## C4B63_91g34 (conserved hypothetical protein), Trypanosoma cruzi

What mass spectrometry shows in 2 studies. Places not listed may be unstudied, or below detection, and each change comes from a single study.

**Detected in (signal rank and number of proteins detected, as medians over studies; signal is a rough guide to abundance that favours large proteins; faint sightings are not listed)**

- trypomastigotes  no. 500 of 2300 (1 study)

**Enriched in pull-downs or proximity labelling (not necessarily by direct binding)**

- anti-eIF4E4 IP vs control IgG IP, nutritional stress [immunoprecipitates from Trypanosoma cruzi Dm28c epimastigote lysates]: 3.1× (n=2)
- eIF4E3-GFP pull-down vs GFP alone, nutritional stress [tag pull-downs from Trypanosoma cruzi Dm28c epimastigotes expressing GFP-tagged proteins]: quantified only in E3-GFP stress (n=3)